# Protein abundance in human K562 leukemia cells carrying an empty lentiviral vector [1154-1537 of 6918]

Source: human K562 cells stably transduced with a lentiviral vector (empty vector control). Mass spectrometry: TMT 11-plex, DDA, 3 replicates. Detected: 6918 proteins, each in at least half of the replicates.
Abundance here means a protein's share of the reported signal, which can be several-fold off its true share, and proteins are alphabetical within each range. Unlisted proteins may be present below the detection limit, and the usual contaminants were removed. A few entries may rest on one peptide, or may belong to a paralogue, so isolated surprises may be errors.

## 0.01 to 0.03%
* ACACA, Acetyl-CoA carboxylase 1
* ACADVL, Very long-chain specific acyl-CoA dehydrogenase, mitochondrial
* ACOT7, Cytosolic acyl coenzyme A thioester hydrolase
* ACSL4, Long-chain-fatty-acid--CoA ligase 4
* AGK, Acylglycerol kinase, mitochondrial
* AIMP2, Aminoacyl tRNA synthase complex-interacting multifunctional protein 2
* AIP, AH receptor-interacting protein
* AK3, GTP:AMP phosphotransferase AK3, mitochondrial
* ALDH1A1, Aldehyde dehydrogenase 1A1
* AP1G1, AP-1 complex subunit gamma-1
* ARHGDIA, Rho GDP-dissociation inhibitor 1
* ARHGDIB, Rho GDP-dissociation inhibitor 2
* ARL1, ADP-ribosylation factor-like protein 1
* ARPC3, Actin-related protein 2/3 complex subunit 3
* ATL3, Atlastin-3
* ATP6V1C1, V-type proton ATPase subunit C 1
* AUP1, Lipid droplet-regulating VLDL assembly factor AUP1
* BID, BH3-interacting domain death agonist
* BTK, Tyrosine-protein kinase BTK
* CAVIN2, Caveolae-associated protein 2
* CBFB, Core-binding factor subunit beta
* CBX3, Chromobox protein homolog 3
* CDC37, Hsp90 co-chaperone Cdc37
* CDK2, Cyclin-dependent kinase 2
* CDK6, Cyclin-dependent kinase 6
* CERS2, Ceramide synthase 2
* CFAP20, Cilia- and flagella-associated protein 20
* CLASP1, CLIP-associating protein 1
* CLUH, Clustered mitochondria protein homolog
* CNOT1, CCR4-NOT transcription complex subunit 1
* COPS2, COP9 signalosome complex subunit 2
* COPS4, COP9 signalosome complex subunit 4
* COPS5, COP9 signalosome complex subunit 5
* CPNE3, Copine-3
* CPSF3, Cleavage and polyadenylation specificity factor subunit 3
* CSNK2A2, Casein kinase II subunit alpha'
* CTSZ, Cathepsin Z
* CUL4B, Cullin-4B
* CYFIP1, Cytoplasmic FMR1-interacting protein 1
* CYRIB, CYFIP-related Rac1 interactor B
* DAP3, Small ribosomal subunit protein mS29
* DDT, D-dopachrome decarboxylase
* DDX20, Probable ATP-dependent RNA helicase DDX20
* DDX54, ATP-dependent RNA helicase DDX54
* DENR, Density-regulated protein
* DIABLO, Diablo IAP-binding mitochondrial protein
* DNAJB11, DnaJ homolog subfamily B member 11
* DNAJC7, DnaJ homolog subfamily C member 7
* DPM1, Dolichol-phosphate mannosyltransferase subunit 1
* ECPAS, Proteasome adapter and scaffold protein ECM29
* EHD1, EH domain-containing protein 1
* EIF1, Eukaryotic translation initiation factor 1
* EIF2B5, Translation initiation factor eIF2B subunit epsilon
* EIF3K, Eukaryotic translation initiation factor 3 subunit K
* EIF6, Eukaryotic translation initiation factor 6
* ENSA, Alpha-endosulfine
* ENY2, Transcription and mRNA export factor ENY2
* ERO1A, ERO1-like protein alpha
* EXOSC2, Exosome complex component RRP4
* EXOSC9, Exosome complex component RRP45
* FANCI, Fanconi anemia group I protein
* FKBP2, Peptidyl-prolyl cis-trans isomerase FKBP2
* FLOT1, Flotillin-1
* G3BP2, Ras GTPase-activating protein-binding protein 2
* GALM, Galactose mutarotase
* GAPVD1, GTPase-activating protein and VPS9 domain-containing protein 1
* GEMIN5, Gem-associated protein 5
* GET3, ATPase GET3
* GFM1, Elongation factor G, mitochondrial
* GLOD4, Glyoxalase domain-containing protein 4
* GNL2, Nucleolar GTP-binding protein 2
* GNL3, Guanine nucleotide-binding protein-like 3
* GNPDA1, Glucosamine-6-phosphate deaminase 1
* GORASP2, Golgi reassembly-stacking protein 2
* GPCPD1, Glycerophosphocholine phosphodiesterase GPCPD1
* GPS1, COP9 signalosome complex subunit 1
* GPX4, Phospholipid hydroperoxide glutathione peroxidase GPX4
* GTF2F2, General transcription factor IIF subunit 2
* GTF2I, General transcription factor II-I
* HACD3, Very-long-chain (3R)-3-hydroxyacyl-CoA dehydratase 3
* HCCS, Holocytochrome c-type synthase
* HDHD2, Haloacid dehalogenase-like hydrolase domain-containing protein 2
* HGS, Hepatocyte growth factor-regulated tyrosine kinase substrate
* HM13, Signal peptide peptidase
* HMGB3, High mobility group protein B3
* HPCAL1, Hippocalcin-like protein 1
* HSPA4L, Heat shock 70 kDa protein 4L
* HUWE1, E3 ubiquitin-protein ligase HUWE1
* IARS2, Isoleucine--tRNA ligase, mitochondrial
* IGF2R, Cation-independent mannose-6-phosphate receptor
* IMP4, U3 small nucleolar ribonucleoprotein protein IMP4
* ISOC1, Isochorismatase domain-containing protein 1
* IST1, IST1 homolog
* KDM1A, Lysine-specific histone demethylase 1A
* LARP1, La-related protein 1
* LSM6, U6 snRNA-associated Sm-like protein LSm6
* LTA4H, Leukotriene A-4 hydrolase
* LYPLA2, Acyl-protein thioesterase 2
* LYPLAL1, Lysophospholipase-like protein 1
* MAPRE2, Microtubule-associated protein RP/EB family member 2
* MESD, LRP chaperone MESD
* METTL13, eEF1A lysine and N-terminal methyltransferase
* MRPL11, Large ribosomal subunit protein uL11m
* MRPL12, Large ribosomal subunit protein bL12m
* MRPL15, Large ribosomal subunit protein uL15m
* MTDH, Protein LYRIC
* MYL12A, Myosin regulatory light chain 12A
* NAPG, Gamma-soluble NSF attachment protein
* NCAPD2, Condensin complex subunit 1
* NCAPH, Condensin complex subunit 2
* NCKAP1, Nck-associated protein 1
* NDUFB11, NADH dehydrogenase [ubiquinone] 1 beta subcomplex subunit 11, mitochondrial
* NEK9, Serine/threonine-protein kinase Nek9
* NES, Nestin
* NHERF1, Na(+)/H(+) exchange regulatory cofactor NHE-RF1
* NIFK, MKI67 FHA domain-interacting nucleolar phosphoprotein
* NMD3, 60S ribosomal export protein NMD3
* NOMO1, BOS complex subunit NOMO1
* NRDC, Nardilysin
* NT5DC1, 5'-nucleotidase domain-containing protein 1
* NUCB2, Nucleobindin-2
* NUDCD1, NudC domain-containing protein 1
* NUDT4B, Diphosphoinositol polyphosphate phosphohydrolase NUDT4B
* NUP153, Nuclear pore complex protein Nup153
* NUP98, Nuclear pore complex protein Nup98-Nup96
* OPA1, Dynamin-like GTPase OPA1, mitochondrial
* PABPN1, Polyadenylate-binding protein 2
* PDHX, Pyruvate dehydrogenase protein X component, mitochondrial
* PDLIM7, PDZ and LIM domain protein 7
* PDS5B, Sister chromatid cohesion protein PDS5 homolog B
* PELP1, Proline-, glutamic acid- and leucine-rich protein 1
* PFAS, Phosphoribosylformylglycinamidine synthase
* PFDN1, Prefoldin subunit 1
* PFKL, ATP-dependent 6-phosphofructokinase, liver type
* PKP3, Plakophilin-3
* PMPCB, Mitochondrial-processing peptidase subunit beta
* POLR1C, DNA-directed RNA polymerases I and III subunit RPAC1
* POR, NADPH--cytochrome P450 reductase
* PPAN, Suppressor of SWI4 1 homolog
* PPP1CC, Serine/threonine-protein phosphatase PP1-gamma catalytic subunit
* PPP2R2A, Serine/threonine-protein phosphatase 2A 55 kDa regulatory subunit B alpha isoform
* PPP5C, Serine/threonine-protein phosphatase 5
* PPP6C, Serine/threonine-protein phosphatase 6 catalytic subunit
* PRKAR1A, cAMP-dependent protein kinase type I-alpha regulatory subunit
* PRKAR2A, cAMP-dependent protein kinase type II-alpha regulatory subunit
* PRPF31, U4/U6 small nuclear ribonucleoprotein Prp31
* PRRC1, Protein PRRC1
* PSMD10, 26S proteasome non-ATPase regulatory subunit 10
* PSMG1, Proteasome assembly chaperone 1
* PTMS, Parathymosin
* PTPA, Serine/threonine-protein phosphatase 2A activator
* PUS7, Pseudouridylate synthase 7 homolog
* PWP2, Periodic tryptophan protein 2 homolog
* QDPR, Dihydropteridine reductase
* RAB2A, Ras-related protein Rab-2A
* RAB35, Ras-related protein Rab-35
* RAB6A, Ras-related protein Rab-6A
* RAD50, DNA repair protein RAD50
* RBM3, RNA-binding protein 3
* RECQL, ATP-dependent DNA helicase Q1
* REEP6, Receptor expression-enhancing protein 6
* RHOT2, Mitochondrial Rho GTPase 2
* RPA1, Replication protein A 70 kDa DNA-binding subunit
* RPA2, Replication protein A 32 kDa subunit
* RPL29, Large ribosomal subunit protein eL29
* RPL7L1, Ribosomal protein uL30-like
* RRP9, U3 small nucleolar RNA-interacting protein 2
* S100A13, Protein S100-A13
* SAMM50, Sorting and assembly machinery component 50 homolog
* SAR1A, Small COPII coat GTPase SAR1A
* SART3, Spliceosome associated factor 3, U4/U6 recycling protein
* SEC23B, Protein transport protein Sec23B
* SEC24D, Protein transport protein Sec24D
* SEC61B, Protein transport protein Sec61 subunit beta
* SF3A2, Splicing factor 3A subunit 2
* SGTA, Small glutamine-rich tetratricopeptide repeat-containing protein alpha
* SH3BGRL, Adapter SH3BGRL
* SLC25A21, Mitochondrial 2-oxodicarboxylate carrier
* SLC25A22, Mitochondrial glutamate carrier 1
* SMARCA4, SWI/SNF-related matrix-associated actin-dependent regulator of chromatin subfamily A member 4
* SMC2, Structural maintenance of chromosomes protein 2
* SPC24, Kinetochore protein Spc24
* SPTLC1, Serine palmitoyltransferase 1
* SRP54, Signal recognition particle subunit SRP54
* SRPK1, SRSF protein kinase 1
* SRSF1, Serine/arginine-rich splicing factor 1
* STAU1, Double-stranded RNA-binding protein Staufen homolog 1
* STIM1, Stromal interaction molecule 1
* STOM, Stomatin
* STXBP2, Syntaxin-binding protein 2
* SUCLG2, Succinate--CoA ligase [GDP-forming] subunit beta, mitochondrial
* SURF6, Surfeit locus protein 6
* SYAP1, Synapse-associated protein 1
* SYMPK, Symplekin
* SYNGR2, Synaptogyrin-2
* TCERG1, Transcription elongation regulator 1
* TGM2, Protein-glutamine gamma-glutamyltransferase 2
* THOC2, THO complex subunit 2
* THOC3, THO complex subunit 3
* TIAL1, Nucleolysin TIAR
* TIMM50, Mitochondrial import inner membrane translocase subunit TIM50
* TMEM33, Transmembrane protein 33
* TMX1, Thioredoxin-related transmembrane protein 1
* TOP2B, DNA topoisomerase 2-beta
* TRMT1L, tRNA (guanine(27)-N(2))-dimethyltransferase
* TRMT2A, tRNA (uracil-5-)-methyltransferase homolog A
* TSNAX, Translin-associated protein X
* TTC27, Tetratricopeptide repeat protein 27
* UBE2E1, Ubiquitin-conjugating enzyme E2 E1
* UBE2K, Ubiquitin-conjugating enzyme E2 K
* UBQLN1, Ubiquilin-1
* UGGT1, UDP-glucose:glycoprotein glucosyltransferase 1
* UNC45A, Protein unc-45 homolog A
* UQCRQ, Cytochrome b-c1 complex subunit 8
* USP24, Ubiquitin carboxyl-terminal hydrolase 24
* USP48, Ubiquitin carboxyl-terminal hydrolase 48
* UTP14A, U3 small nucleolar RNA-associated protein 14 homolog A
* WDR36, WD repeat-containing protein 36
* XPNPEP1, Xaa-Pro aminopeptidase 1
* XPOT, Exportin-T
* ZPR1, Zinc finger protein ZPR1

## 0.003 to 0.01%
* AGPS, Alkyldihydroxyacetonephosphate synthase, peroxisomal
* AK4, Adenylate kinase 4, mitochondrial
* AP3B1, AP-3 complex subunit beta-1
* ARMC10, Armadillo repeat-containing protein 10
* ASF1A, Histone chaperone ASF1A
* ATG3, Ubiquitin-like-conjugating enzyme ATG3
* ATP5MC1, ATP synthase F(0) complex subunit C1, mitochondrial
* ATP6V0D1, V-type proton ATPase subunit d 1
* BAG6, Large proline-rich protein BAG6
* BPNT1, 3'(2'),5'-bisphosphate nucleotidase 1
* BRD9, Bromodomain-containing protein 9
* C11orf68, UPF0696 protein C11orf68
* C11orf98, Uncharacterized protein C11orf98
* CALB1, Calbindin
* CASP8, Caspase-8
* CAST, Calpastatin
* CAVIN1, Caveolae-associated protein 1
* CD46, Membrane cofactor protein
* CENPF, Centromere protein F
* CEP170, Centrosomal protein of 170 kDa
* CHAF1B, Chromatin assembly factor 1 subunit B
* CIP2A, Protein CIP2A
* CLIC4, Chloride intracellular channel protein 4
* CLK2, Dual specificity protein kinase CLK2
* CMAS, N-acylneuraminate cytidylyltransferase
* CNP, 2',3'-cyclic-nucleotide 3'-phosphodiesterase
* COPE, Coatomer subunit epsilon
* COPG2, Coatomer subunit gamma-2
* CORO1A, Coronin-1A
* CORO7, Coronin-7
* CPNE1, Copine-1
* CSRP1, Cysteine and glycine-rich protein 1
* CSTF3, Cleavage stimulation factor subunit 3
* CTSL, Procathepsin L
* CUL3, Cullin-3
* DAD1, Dolichyl-diphosphooligosaccharide--protein glycosyltransferase subunit DAD1
* DCK, Deoxycytidine kinase
* DDI2, Protein DDI1 homolog 2
* DDX18, ATP-dependent RNA helicase DDX18
* DDX23, Probable ATP-dependent RNA helicase DDX23
* DDX42, ATP-dependent RNA helicase DDX42
* DDX50, ATP-dependent RNA helicase DDX50
* DIMT1, Dimethyladenosine transferase
* DNAJC19, Mitochondrial import inner membrane translocase subunit TIM14
* EIF2B4, Translation initiation factor eIF2B subunit delta
* EXOSC3, Exosome complex component RRP40
* FAM162A, Protein FAM162A
* GEMIN4, Gem-associated protein 4
* GMFG, Glia maturation factor gamma
* GRWD1, Glutamate-rich WD repeat-containing protein 1
* HMGCS1, Hydroxymethylglutaryl-CoA synthase, cytoplasmic
* HMGN4, High mobility group nucleosome-binding domain-containing protein 4
* HSF1, Heat shock factor protein 1
* HSP90AB4P, Putative heat shock protein HSP 90-beta 4
* HTATSF1, 17S U2 SnRNP complex component HTATSF1
* IDH3B, Isocitrate dehydrogenase [NAD] subunit beta, mitochondrial
* IFRD1, Interferon-related developmental regulator 1
* IGF2BP2, Insulin-like growth factor 2 mRNA-binding protein 2
* IMPDH1, Inosine-5'-monophosphate dehydrogenase 1
* IPO4, Importin-4
* ISG15, Ubiquitin-like protein ISG15
* JPT2, Jupiter microtubule associated homolog 2
* KIF2A, Kinesin-like protein KIF2A
* KRR1, KRR1 small subunit processome component homolog
* LRRC40, Leucine-rich repeat-containing protein 40
* LSM5, U6 snRNA-associated Sm-like protein LSm5
* MBD3, Methyl-CpG-binding domain protein 3
* MDC1, Mediator of DNA damage checkpoint protein 1
* MRE11, Double-strand break repair protein MRE11
* MRPS34, Small ribosomal subunit protein mS34
* MRPS5, Small ribosomal subunit protein uS5m
* MTHFD2, Bifunctional methylenetetrahydrofolate dehydrogenase/cyclohydrolase, mitochondrial
* MYADM, Myeloid-associated differentiation marker
* NAP1L4, Nucleosome assembly protein 1-like 4
* NCAPD3, Condensin-2 complex subunit D3
* NCBP1, Nuclear cap-binding protein subunit 1
* NDUFAF2, NADH dehydrogenase [ubiquinone] 1 alpha subcomplex assembly factor 2
* NDUFS5, NADH dehydrogenase [ubiquinone] iron-sulfur protein 5
* NDUFV1, NADH dehydrogenase [ubiquinone] flavoprotein 1, mitochondrial
* NIBAN2, Protein Niban 2
* NIPSNAP2, Protein NipSnap homolog 2
* NOC3L, Nucleolar complex protein 3 homolog
* NOL10, Nucleolar protein 10
* NOP16, Nucleolar protein 16
* NOSIP, Nitric oxide synthase-interacting protein
* NQO1, NAD(P)H dehydrogenase [quinone] 1
* NRBP1, Nuclear receptor-binding protein
* NTPCR, Cancer-related nucleoside-triphosphatase
* NUP160, Nuclear pore complex protein Nup160
* NUP188, Nucleoporin NUP188
* OARD1, ADP-ribose glycohydrolase OARD1
* OTUD6B, Deubiquitinase OTUD6B
* PACSIN2, Protein kinase C and casein kinase substrate in neurons protein 2
* PAK1IP1, p21-activated protein kinase-interacting protein 1
* PDCD10, Programmed cell death protein 10
* PDCD11, Protein RRP5 homolog
* PDS5A, Sister chromatid cohesion protein PDS5 homolog A
* PDXDC1, Pyridoxal-dependent decarboxylase domain-containing protein 1
* PDXK, Pyridoxal kinase
* PFDN2, Prefoldin subunit 2
* PFKFB2, 6-phosphofructo-2-kinase/fructose-2,6-bisphosphatase 2
* PHKA2, Phosphorylase b kinase regulatory subunit alpha, liver isoform
* PHPT1, 14 kDa phosphohistidine phosphatase
* PLRG1, Pleiotropic regulator 1
* POLR2A, DNA-directed RNA polymerase II subunit RPB1
* PPIL2, RING-type E3 ubiquitin-protein ligase PPIL2
* PPP1R12A, Protein phosphatase 1 regulatory subunit 12A
* PRKCB, Protein kinase C beta type
* PRPF38B, Pre-mRNA-splicing factor 38B
* PRPF4, U4/U6 small nuclear ribonucleoprotein Prp4
* PTPN11, Tyrosine-protein phosphatase non-receptor type 11
* RAB8A, Ras-related protein Rab-8A
* RAD23A, UV excision repair protein RAD23 homolog A
* RAP2B, Ras-related protein Rap-2b
* RBM15, RNA-binding protein 15
* RBM4, RNA-binding protein 4
* RER1, Protein RER1
* RIF1, Telomere-associated protein RIF1
* RPS15, Small ribosomal subunit protein uS19
* SAFB2, Scaffold attachment factor B2
* SBNO1, Protein strawberry notch homolog 1
* SCAF8, SR-related and CTD-associated factor 8
* SCAMP3, Secretory carrier-associated membrane protein 3
* SCYL1, N-terminal kinase-like protein
* SEC63, Translocation protein SEC63 homolog
* SF3B5, Splicing factor 3B subunit 5
* SLC25A10, Mitochondrial dicarboxylate carrier
* SMAP2, Stromal membrane-associated protein 2
* SMARCD2, SWI/SNF-related matrix-associated actin-dependent regulator of chromatin subfamily D member 2
* SNAP23, Synaptosomal-associated protein 23
* SNCG, Gamma-synuclein
* SNX5, Sorting nexin-5
* SNX6, Sorting nexin-6
* SPTBN1, Spectrin beta chain, non-erythrocytic 1
* SRP9, Signal recognition particle 9 kDa protein
* STAT3, Signal transducer and activator of transcription 3
* SUPT5H, Transcription elongation factor SPT5
* TAOK3, Serine/threonine-protein kinase TAO3
* TCEA1, Transcription elongation factor A protein 1
* TEX10, Testis-expressed protein 10
* TIPRL, TIP41-like protein
* TMOD3, Tropomodulin-3
* TMX2, Thioredoxin-related transmembrane protein 2
* TPP2, Tripeptidyl-peptidase 2
* TSR1, Pre-rRNA-processing protein TSR1 homolog
* TTC1, Tetratricopeptide repeat protein 1
* TXNDC17, Thioredoxin domain-containing protein 17
* TYMS, Thymidylate synthase
* UBL5, Ubiquitin-like protein 5
* UCK2, Uridine-cytidine kinase 2
* UFM1, Ubiquitin-fold modifier 1
* UHRF1, E3 ubiquitin-protein ligase UHRF1
* USP10, Ubiquitin carboxyl-terminal hydrolase 10
* USP39, Ubiquitin carboxyl-terminal hydrolase 39
* UTP11, Probable U3 small nucleolar RNA-associated protein 11
* VAPB, Vesicle-associated membrane protein-associated protein B/C
* VTA1, Vacuolar protein sorting-associated protein VTA1 homolog
* YOD1, Ubiquitin thioesterase OTU1
* ZC3H11A, Zinc finger CCCH domain-containing protein 11A
* ZC3HAV1, Zinc finger CCCH-type antiviral protein 1
* ZFR, Zinc finger RNA-binding protein
* ZMAT2, Zinc finger matrin-type protein 2
* ZW10, Centromere/kinetochore protein zw10 homolog